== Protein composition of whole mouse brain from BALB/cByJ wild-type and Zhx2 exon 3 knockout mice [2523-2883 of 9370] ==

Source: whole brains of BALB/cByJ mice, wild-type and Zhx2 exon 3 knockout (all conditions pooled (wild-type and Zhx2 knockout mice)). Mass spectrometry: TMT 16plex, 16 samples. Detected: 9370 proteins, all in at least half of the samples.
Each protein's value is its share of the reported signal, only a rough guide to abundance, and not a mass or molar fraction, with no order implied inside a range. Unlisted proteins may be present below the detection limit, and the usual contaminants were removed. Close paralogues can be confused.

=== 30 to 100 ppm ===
Abca9; Abcf2; Abi2; Acot13; Adam11; Adcy8; Adk; Adnp; Ado; Aftph; Ago1; Agpat3; Agtpbp1; Akr7a2; Akt1s1.
Anapc1; Anp32e; Ap1s1; Aplp2; Arhgef17; Arhgef18; Arhgef33; Arid1a; Armc8; Arpc1b; Arpin; As3mt; Atp2c1; Atp5if1; Babam2.
Bcl2l1; Becn1; Bltp2; Brinp2; Btbd17; C2cd5; Ca4; Cacna1c; Calcoco1; Camk1; Cavin1; Cbs; Ccdc127; Ccdc25; Ccdc9.
Cd47; Cd81; Cdc37l1; Cdh10; Cdk14; Cdk17; Cdk5rap3; Cep76; Champ1; Chd2; Cherp; Chid1; Chmp5; Ciapin1; Clic1.
Clic6; Clpx; Clvs1; Cnnm1; Cnnm2; Cnpy3; Col1a1; Cops8; Coq8a; Coq8b; Cpeb3; Cpne7; Cpsf7; Cracd; Csad.
Cstf3; Ctps1; Cyth2; Czib; Dars2; Dazap1; Ddah2; Ddx21; Dek; Dennd5a; Dglucy; Dhdh; Dhodh; Dis3; Dnajb14.
Dnajc2; Dnmt1; Dtd1; Dzank1; Eci2; Edc3; Eef1e1; Efr3a; Elac2; Elavl3; Enah; Epg5; Ephb3; Erbin; Erh.
Evl; Faf2; Fam162a; Fam177a1; Fkbp15; Flnc; Folh1; Ftl1; Gabra3; Gabra6; Gatad2b; Gatm; Gbe1; Gcdh; Gdap1l1.
Gemin5; Gfpt1; Gga3; Ggt7; Gldc; Gmppa; Gmppb; Gnpda2; Gns; Grik3; Grip1; Grk3; Gstt3; H1-2; Hars2.
Hdgfl2; Hdhd3; Hectd3; Hint1; Hmgb3; Hmgn2; Hsbp1; Hsdl1; Igbp1; Igf1r; Ildr2; Ilkap; Itih3; Itpr2; Jakmip3.
Kcna2; Kcna4; Kcnb1; Kcnip4; Kcnj3; Kif1b; Klc4; Ksr2; Kyat3; Lama5; Lamb1; Lgals1; Lgalsl; Lima1; Lin7c.
Lmtk3; Lpcat4; Lrrn1; Ltn1; Luc7l; Maip1; Map4k4; Map4k5; Map9; Mapk10; Mars2; Mbd3; Mblac2; Mcat; Mcf2l.
Mctp1; Mia2; Mmab; Mras; Mrpl1; Mrpl11; Mrpl20; Mrpl39; Mrps9; Mrs2; Msra; Mtmr1; Myl6b; Myof; Nae1.
Naga; Ncln; Ndrg4; Ndufa5; Ndufaf2; Ndufb4; Necab1; Nectin1; Nemf; Nhlrc2; Nit1; Nmral1; Nmt2; Nop58; Nova2.
Nploc4; Nt5c2; Nucb2; Nudt2; Nup107; Odr4; Ogfr; Olfm3; Optn; P33monox; Parg; Pbxip1; Pcbp2; Pcm1; Pcna.
Pde4d; Pdxdc1; Pgm2; Pgrmc2; Phldb1; Pik3cb; Pip4k2a; Pithd1; Plekhd1; Ppm1l; Ppp1r13b; Ppp1r1a; Ppp6r1; Ppp6r3; Prkag1.
Prkcsh; Prkra; Prpf31; Prrt3; Psmd8; Psme3; Psmg1; Ptbp2; Ptcd3; Ptma; Ptp4a2; Ptpn1; Ptprf; Ptprg; Ptrh2.
Pum1; Pygl; QNG1; Rab31; Rab6b; Rabepk; Rabgap1l; Rac3; Rad50; Ralbp1; Ranbp3; Rbbp7; Rbm4b; Rbmx; Rcc2.
Rcn1; Rftn2; Rgs14; Rgs9; Rheb; Rilpl1; Rin1; Rmnd1; Robo1; Rpl23a; Rpl29; Rpl37a; Rplp2; Rprd2; Rps19.
Rps21; Rps6kc1; Rundc3b; S100a16; S100a6; Scarb2; Scn4b; Sco1; Scrn3; Scyl1; Sdcbp; Selenom; Shisa7; Skic8; Slc25a13.
Slc9a7; Smg1; Snrnp70; Sntb1; Spast; Spryd4; Srgap1; Srm; Srrm1; Srsf7; Ssr1; Stat5b; Stoml2; Syt17; Taco1.
Tango2; Tbc1d15; Tbce; Tbk1; Tbl2; Tcea1; Tcof1; Tdrd3; Tgfbrap1; Tgm2; Thoc2; Thumpd3; Tigar; Tmcc2; Tmed2.
Tmem87a; Tmem9b; Tns3; Tuba8; Tubgcp2; Txn2; Txndc12; Txndc5; Uba5; Ube2m; Ube2z; Ubqln1; Ubr1; Ubr2; Ubr3.
Uckl1; Ufc1; Uqcc1; Usp25; Vamp1; Vapb; Vps16; Vps41; Vti1a; Wbp11; Wdr81; Wipf2; Xrn2; Znf326; Znf512.
Zyg11b.